TG 18:1_18:1_21:1

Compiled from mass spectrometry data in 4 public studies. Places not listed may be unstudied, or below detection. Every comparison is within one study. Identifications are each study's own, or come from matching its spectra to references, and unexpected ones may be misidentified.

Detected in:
* skeletal muscle (Danio rerio)  1 study
* bone (Homo sapiens)  1 study
* A375 cells (Homo sapiens)  1 study

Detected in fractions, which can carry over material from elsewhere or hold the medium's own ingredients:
* skeletal muscle, mitochondria (Mus musculus)  1 study